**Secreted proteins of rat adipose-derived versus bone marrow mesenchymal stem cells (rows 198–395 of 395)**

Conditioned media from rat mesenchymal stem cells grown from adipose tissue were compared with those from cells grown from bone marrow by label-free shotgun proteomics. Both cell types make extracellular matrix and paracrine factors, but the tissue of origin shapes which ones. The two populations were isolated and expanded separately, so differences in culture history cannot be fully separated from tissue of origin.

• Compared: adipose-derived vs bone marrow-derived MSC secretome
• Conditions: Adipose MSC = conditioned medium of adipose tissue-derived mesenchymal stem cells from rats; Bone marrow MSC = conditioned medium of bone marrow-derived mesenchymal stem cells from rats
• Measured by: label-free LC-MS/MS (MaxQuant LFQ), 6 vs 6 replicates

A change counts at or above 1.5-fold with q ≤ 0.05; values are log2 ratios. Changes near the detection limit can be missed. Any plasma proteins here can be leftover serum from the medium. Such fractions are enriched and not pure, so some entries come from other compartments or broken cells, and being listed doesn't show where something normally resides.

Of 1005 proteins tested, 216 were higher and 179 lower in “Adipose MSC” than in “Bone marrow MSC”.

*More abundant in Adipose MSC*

| Id | Protein | Log2 ratio | Consistent replicates |
| --- | --- | --- | --- |
| NP_758838.2 | ganglioside GM2 activator precursor | +1.1 | 6/6 |
| Tcp1 | T-complex protein 1 subunit alpha | +1.1 | 6/6 |
| Dbi | Acyl-CoA-binding protein | +1.1 | 6/6 |
| Tagln2 | Transgelin-2 | +1.1 | 6/6 |
| Acly | ATP-citrate synthase | +1.1 | 6/6 |
| Acot7 | Cytosolic acyl coenzyme A thioester hydrolase | +1.1 | 6/6 |
| Pld3 | 5'-3' exonuclease PLD3 | +1.1 | 6/6 |
| Lox | Protein-lysine 6-oxidase | +1.1 | 6/6 |
| Fscn1 | Fascin | +1.1 | 6/6 |
| NP_001100048.1 | semaphorin-3C precursor | +1.1 | 6/6 |
| XP_006240370.1 | acylphosphatase-1 isoform X1 | +1.1 | 6/6 |
| XP_006240166.1 | cofilin-2 isoform X1 | +1.1 | 6/6 |
| Tubb4b | Tubulin beta-4B chain | +1.0 | 4/4 |
| Actr1a | Alpha-centractin | +1.0 | 6/6 |
| XP_006250285.1 | UDP-N-acetylhexosamine pyrophosphorylase isoform X2 | +1.0 | 6/6 |
| Uba1 | Ubiquitin-like modifier-activating enzyme 1 | +1.0 | 6/6 |
| Prss23 | Serine protease 23 | +1.0 | 6/6 |
| Pcsk5 | Proprotein convertase subtilisin/kexin type 5 | +1.0 | 6/6 |
| Pea15 | Astrocytic phosphoprotein PEA-15 | +1.0 | 6/6 |
| Tuba1a/Tuba3a | Tubulin alpha-1A chain | +1.0 | 6/6 |
| Clic1 | Chloride intracellular channel protein 1 | +1.0 | 6/6 |
| Stc2 | Stanniocalcin-2 | +1.0 | 2/2 |
| Nherf1 | Na(+)/H(+) exchange regulatory cofactor NHE-RF1 | +1.0 | 6/6 |
| Prmt1 | Protein arginine N-methyltransferase 1 | +1.0 | 6/6 |
| Lgals3bp | Galectin-3-binding protein | +1.0 | 6/6 |
| Xpnpep1 | Xaa-Pro aminopeptidase 1 | +1.0 | 6/6 |
| NP_001007146.1 | catenin alpha-1 | +1.0 | 6/6 |
| Dnase2 | Deoxyribonuclease-2-alpha | +1.0 | 6/6 |
| Mgp | Matrix Gla protein | +1.0 | 6/6 |
| Cbr1 | Carbonyl reductase [NADPH] 1 | +0.9 | 6/6 |
| XP_008774304.1 | podocan isoform X1 | +0.9 | 6/6 |
| XP_008758436.1 | neuroblast differentiation-associated protein AHNAK isoform X1 | +0.9 | 6/6 |
| Cd44 | CD44 antigen | +0.9 | 6/6 |
| NP_114176.3 | heat shock protein beta-1 | +0.9 | 6/6 |
| NP_446149.1 | dystroglycan precursor | +0.9 | 6/6 |
| Ptges3 | Prostaglandin E synthase 3 | +0.9 | 6/6 |
| Cct2 | T-complex protein 1 subunit beta | +0.9 | 6/6 |
| NP_001153700.1 | disintegrin and metalloproteinase domain-containing protein 19 precursor | +0.9 | 6/6 |
| Dstn | Destrin | +0.9 | 6/6 |
| Cct3 | T-complex protein 1 subunit gamma | +0.9 | 6/6 |
| XP_006251823.1 | fermitin family homolog 2 isoform X6 | +0.9 | 6/6 |
| NP_001128027.1 | complement C1r subcomponent precursor | +0.9 | 6/6 |
| G6pdx | Glucose-6-phosphate 1-dehydrogenase | +0.9 | 6/6 |
| Hprt1 | Hypoxanthine-guanine phosphoribosyltransferase | +0.9 | 6/6 |
| Cct4 | T-complex protein 1 subunit delta | +0.9 | 6/6 |
| Map1lc3b | Microtubule-associated protein 1 light chain 3 beta | +0.9 | 4/4 |
| Rps18 | Small ribosomal subunit protein uS13 | +0.8 | 6/6 |
| NP_001094304.1 | inorganic pyrophosphatase | +0.8 | 6/6 |
| S100a6 | Protein S100-A6 | +0.8 | 6/6 |
| Acat2 | Acetyl-CoA acetyltransferase, cytosolic | +0.8 | 6/6 |
| Eef1d | Elongation factor 1-delta | +0.8 | 6/6 |
| NP_113964.2 | guanine deaminase | +0.8 | 6/6 |
| Pgk1 | Phosphoglycerate kinase 1 | +0.8 | 6/6 |
| NP_001128481.1 | collagen alpha-1(IV) chain precursor | +0.8 | 6/6 |
| Tkt | Transketolase | +0.8 | 6/6 |
| Prep | Prolyl endopeptidase | +0.8 | 6/6 |
| NP_113802.2 | thioredoxin reductase 1, cytoplasmic | +0.8 | 6/6 |
| NP_001006993.1 | angiogenin precursor | +0.8 | 6/6 |
| Ptgfrn | Prostaglandin F2 receptor negative regulator | +0.8 | 6/6 |
| XP_006230806.1 | EGF-containing fibulin-like extracellular matrix protein 2 isoform X1 | +0.8 | 6/6 |
| NP_058684.2 | lysosomal acid phosphatase precursor | +0.8 | 4/4 |
| Ggta1 | N-acetyllactosaminide alpha-1,3-galactosyltransferase | +0.8 | 5/5 |
| NP_001100629.1 | matrix metalloproteinase-19 precursor | +0.8 | 6/6 |
| NP_076471.3 | macrophage colony-stimulating factor 1 precursor | +0.8 | 6/6 |
| Fuca2 | Plasma alpha-L-fucosidase | +0.8 | 6/6 |
| Uchl1 | Ubiquitin carboxyl-terminal hydrolase isozyme L1 | +0.8 | 6/6 |
| Elob | Elongin-B | +0.8 | 6/6 |
| Calm1/Calm3 | Calmodulin-1 | +0.8 | 6/6 |
| Vcan | Versican core protein | +0.7 | 6/6 |
| NP_001258190.1 | peroxidasin homolog precursor | +0.7 | 6/6 |
| Ppp1r12a | Protein phosphatase 1 regulatory subunit 12A | +0.7 | 6/6 |
| Psap | Prosaposin | +0.7 | 6/6 |
| Acp1 | Low molecular weight phosphotyrosine protein phosphatase | +0.7 | 6/6 |
| Hmga1 | High mobility group protein HMG-I/HMG-Y | +0.7 | 6/6 |
| Rps11 | Small ribosomal subunit protein uS17 | +0.7 | 6/6 |
| XP_008764773.1 | semaphorin-3B isoform X1 | +0.7 | 6/6 |
| Eml1 | Echinoderm microtubule-associated protein-like 1 | +0.7 | 6/6 |
| Aprt | Adenine phosphoribosyltransferase | +0.7 | 6/6 |
| XP_002727861.2 | alpha-N-acetylglucosaminidase | +0.7 | 6/6 |
| Rps2 | Small ribosomal subunit protein uS5 | +0.7 | 6/6 |
| Eno1 | Alpha-enolase | +0.7 | 6/6 |
| Fasn | Fatty acid synthase | +0.7 | 6/6 |
| Scpep1 | Retinoid-inducible serine carboxypeptidase | +0.7 | 6/6 |
| Pafah1b2 | Platelet-activating factor acetylhydrolase IB subunit alpha2 | +0.7 | 6/6 |
| XP_006240059.1 | laminin subunit beta-1 isoform X3 | +0.7 | 6/6 |
| Dpysl3 | Dihydropyrimidinase-related protein 3 | +0.7 | 6/6 |
| Cdh2 | Cadherin-2 | +0.7 | 6/6 |
| NP_058960.2 | proteasome activator complex subunit 1 | +0.7 | 6/6 |
| NP_001099891.1 | tumor protein D52 | +0.7 | 6/6 |
| Trim28 | Transcription intermediary factor 1-beta | +0.7 | 5/5 |
| NP_536320.1 | puromycin-sensitive aminopeptidase precursor | +0.7 | 6/6 |
| Eif2s3/Eif2s3y | Eukaryotic translation initiation factor 2 subunit 3, X-linked | +0.7 | 6/6 |
| Hexa | Beta-hexosaminidase subunit alpha | +0.7 | 6/6 |
| XP_008758591.1 | myoferlin isoform X3 | +0.7 | 6/6 |
| Fstl3 | Follistatin-related protein 3 | +0.7 | 6/6 |
| NP_071965.1 | amyloid-like protein 2 isoform 2 precursor | +0.7 | 6/6 |
| Manba | Beta-mannosidase | +0.7 | 6/6 |
| Loxl2 | Lysyl oxidase homolog 2 | +0.7 | 6/6 |
| Cstb | Cystatin-B | +0.6 | 6/6 |
| NP_775159.1 | aldose reductase-related protein 2 | +0.6 | 6/6 |
| Rnase4 | Ribonuclease 4 | +0.6 | 6/6 |
| Clic4 | Chloride intracellular channel protein 4 | +0.6 | 6/6 |
| Vars1 | Valine--tRNA ligase | +0.6 | 6/6 |
| NP_001101945.2 | vasodilator-stimulated phosphoprotein | +0.6 | 6/6 |
| Sdcbp | Syntenin-1 | +0.6 | 6/6 |
| NP_001099706.1 | flavin reductase (NADPH) | +0.6 | 6/6 |
| Hspa4 | Heat shock 70 kDa protein 4 | +0.6 | 6/6 |
| Tpi1 | Triosephosphate isomerase | +0.6 | 6/6 |
| NP_775141.2 | epididymal secretory protein E1 precursor | +0.6 | 6/6 |
| NP_446418.1 | laminin subunit gamma-1 precursor | +0.6 | 6/6 |
| NP_001103022.1 | serine/arginine-rich splicing factor 1 | +0.6 | 6/6 |
| NP_001185509.1 | nascent polypeptide-associated complex subunit alpha isoform 2 | +0.6 | 6/6 |
| Tgfb3 | Transforming growth factor beta-3 proprotein | +0.6 | 6/6 |
| Prnp | Major prion protein | +0.6 | 6/6 |
| NP_001020806.2 | asparagine--tRNA ligase, cytoplasmic isoform 1 | +0.6 | 6/6 |

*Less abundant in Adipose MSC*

| Gene or accession | Protein name | Log2 ratio | Consistent replicates |
| --- | --- | --- | --- |
| XP_006238809.1 | putative hydroxypyruvate isomerase isoform X3 | -1.0 | 5/5 |
| NP_001002016.2 | prelamin-A/C | -1.0 | 6/6 |
| XP_006234462.1 | peptidyl-prolyl cis-trans isomerase FKBP7 isoform X1 | -1.0 | 6/6 |
| NP_476441.2 | growth arrest-specific protein 6 precursor | -1.0 | 6/6 |
| Oat | Ornithine aminotransferase, mitochondrial | -1.0 | 5/5 |
| Uggt1 | UDP-glucose:glycoprotein glucosyltransferase 1 | -1.0 | 6/6 |
| Sod3 | Extracellular superoxide dismutase [Cu-Zn] | -1.0 | 6/6 |
| H4c2 | Histone H4 | -1.0 | 6/6 |
| H2aj | Histone H2A.J | -1.0 | 6/6 |
| Fkbp9 | Peptidyl-prolyl cis-trans isomerase FKBP9 | -1.0 | 6/6 |
| C1qbp | Complement component 1 Q subcomponent-binding protein, mitochondrial | -1.0 | 5/5 |
| Asns | Asparagine synthetase [glutamine-hydrolyzing] | -1.0 | 6/6 |
| Hspa5 | Endoplasmic reticulum chaperone BiP | -0.9 | 6/6 |
| XP_003752945.1 | non-histone chromosomal protein HMG-17 | -0.9 | 5/5 |
| XP_003753193.1 | band 4.1-like protein 2 isoform X6 | -0.9 | 6/6 |
| Map4 | Microtubule-associated protein 4 | -0.9 | 6/6 |
| C1qtnf5 | Complement C1q tumor necrosis factor-related protein 5 | -0.9 | 6/6 |
| NP_001099573.1 | mimecan precursor | -0.9 | 6/6 |
| Spon2 | Spondin-2 | -0.9 | 6/6 |
| NP_001099475.1 | glucosamine-6-phosphate isomerase 2 | -0.9 | 6/6 |
| XP_006252938.1 | coatomer subunit epsilon isoform X1 | -0.9 | 6/6 |
| NP_037098.1 | 10 kDa heat shock protein, mitochondrial | -0.9 | 6/6 |
| Rcn3 | Reticulocalbin-3 | -0.9 | 6/6 |
| Pdia4 | Protein disulfide-isomerase A4 | -0.9 | 6/6 |
| Rcn2 | Reticulocalbin-2 | -0.9 | 6/6 |
| Calr | Calreticulin | -0.9 | 6/6 |
| NP_001102056.1 | reticulocalbin-1 precursor | -0.9 | 6/6 |
| Aebp1 | Adipocyte enhancer-binding protein 1 | -0.8 | 6/6 |
| Dld | Dihydrolipoyl dehydrogenase, mitochondrial | -0.8 | 6/6 |
| Fh | Fumarate hydratase, mitochondrial | -0.8 | 2/2 |
| XP_230637.6 | ribosome-binding protein 1 isoform X4 | -0.8 | 6/6 |
| NP_001108485.1 | selenoprotein M precursor | -0.8 | 4/4 |
| P3h1 | Prolyl 3-hydroxylase 1 | -0.8 | 5/5 |
| Stx7 | Syntaxin-7 | -0.8 | 6/6 |
| Clns1a | Methylosome subunit pICln | -0.8 | 5/5 |
| Atrn | Attractin | -0.8 | 6/6 |
| NP_001099685.1 | SPARC-related modular calcium-binding protein 2 precursor | -0.8 | 3/3 |
| NP_001013066.1 | insulin-like growth factor-binding protein 7 precursor | -0.8 | 6/6 |
| Txndc12 | Thioredoxin domain-containing protein 12 | -0.8 | 6/6 |
| Vwa5a | von Willebrand factor A domain-containing protein 5A | -0.8 | 6/6 |
| Hsp90b1 | Endoplasmin | -0.8 | 6/6 |
| P4hb | Protein disulfide-isomerase | -0.8 | 6/6 |
| XP_006230071.1 | dickkopf-related protein 3 isoform X1 | -0.8 | 6/6 |
| NP_001164071.1 | myosin-11 | -0.8 | 6/6 |
| Manf | Mesencephalic astrocyte-derived neurotrophic factor | -0.7 | 6/6 |
| Bmp3 | Bone morphogenetic protein 3 | -0.7 | 5/5 |
| XP_006249162.1 | huntingtin-interacting protein 1 isoform X3 | -0.7 | 5/5 |
| XP_008767057.1 | eukaryotic translation initiation factor 4 gamma 1 isoform X5 | -0.7 | 6/6 |
| Hdgfl3 | Hepatoma-derived growth factor-related protein 3 | -0.7 | 5/5 |
| Ap2s1 | AP-2 complex subunit sigma | -0.7 | 6/6 |
| XP_008762885.1 | protein transport protein Sec23A isoform X1 | -0.7 | 6/6 |
| Actn4 | Alpha-actinin-4 | -0.7 | 6/6 |
| Hdgf | Hepatoma-derived growth factor | -0.7 | 6/6 |
| NP_001099275.1 | thioredoxin domain-containing protein 17 | -0.7 | 6/6 |
| XP_006242696.1 | glucosidase 2 subunit beta isoform X2 | -0.7 | 6/6 |
| Ppib | Peptidyl-prolyl cis-trans isomerase B | -0.7 | 6/6 |
| Ddt | D-dopachrome decarboxylase | -0.7 | 6/6 |
| Gask1b | Golgi-associated kinase 1B | -0.7 | 6/6 |
| Sh3bgrl3 | SH3 domain-binding glutamic acid-rich-like protein 3 | -0.7 | 6/6 |
| Mdh1 | Malate dehydrogenase, cytoplasmic | -0.7 | 6/6 |
| NP_001101764.1 | coatomer subunit zeta-2 | -0.7 | 6/6 |
| NP_001102869.1 | small nuclear ribonucleoprotein Sm D2 | -0.7 | 2/2 |
| Arg1 | Arginase-1 | -0.7 | 6/6 |
| NP_001100279.1 | vacuolar protein sorting-associated protein 26B | -0.7 | 6/6 |
| Glod4 | Glyoxalase domain-containing protein 4 | -0.6 | 6/6 |
| Mdh2 | Malate dehydrogenase, mitochondrial | -0.6 | 6/6 |
| NP_001102047.1 | serine/threonine-protein phosphatase 2A activator | -0.6 | 6/6 |
| Pdia6 | Protein disulfide-isomerase A6 | -0.6 | 6/6 |
| Rexo2 | Oligoribonuclease, mitochondrial | -0.6 | 6/6 |
| Ada | Adenosine deaminase | -0.6 | 6/6 |
| Rpl12 | Large ribosomal subunit protein uL11 | -0.6 | 6/6 |
| Hyou1 | Hypoxia up-regulated protein 1 | -0.6 | 6/6 |
| NP_001258166.1 | small nuclear ribonucleoprotein E | -0.6 | 6/6 |
| Ap2m1 | AP-2 complex subunit mu | -0.6 | 6/6 |
| NP_001258259.1 | thioredoxin domain-containing protein 5 precursor | -0.6 | 6/6 |
| NP_112613.1 | bone morphogenetic protein 1 precursor | -0.6 | 6/6 |
| Anxa2 | Annexin A2 | -0.6 | 6/6 |
| XP_006245437.1 | calcium-binding protein 39 isoform X1 | -0.6 | 6/6 |
| Renbp | N-acylglucosamine 2-epimerase | -0.6 | 6/6 |
| NP_001119567.1 | signal recognition particle 9 kDa protein | -0.6 | 3/3 |
| Gdi1 | Rab GDP dissociation inhibitor alpha | -0.6 | 6/6 |
| XP_008768682.1 | spectrin beta chain, non-erythrocytic 1 isoform X2 | -0.6 | 6/6 |
| Arhgdia | Rho GDP-dissociation inhibitor 1 | -0.6 | 6/6 |